== Proteus mirabilis Succinyl-diaminopimelate desuccinylase (dapE) [B4EY70] ==

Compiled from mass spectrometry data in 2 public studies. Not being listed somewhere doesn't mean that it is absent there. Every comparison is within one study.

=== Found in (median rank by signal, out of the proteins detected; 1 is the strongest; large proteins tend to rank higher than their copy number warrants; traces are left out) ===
  biofilm (Proteus mirabilis with Escherichia coli with Enterococcus faecalis); no. 630 of 5700 (1 study)
  biofilm (Proteus mirabilis with Escherichia coli); no. 610 of 5300 (1 study)
  biofilm (Proteus mirabilis with Enterococcus faecalis); no. 640 of 5000 (1 study)
  cultured cells; no. 980 of 1700 (1 study)